Dyp-type peroxidase C-terminal domain-containing protein (MGAL_10B038734), Mytilus galloprovincialis

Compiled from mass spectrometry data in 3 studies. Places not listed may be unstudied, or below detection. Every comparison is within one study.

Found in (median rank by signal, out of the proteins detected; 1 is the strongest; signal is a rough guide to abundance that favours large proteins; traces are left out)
oocytes | rank 98 of 2700 (1 study)
gill | rank 130 of 3600 (1 study)
hemocytes | rank 250 of 1100 (1 study)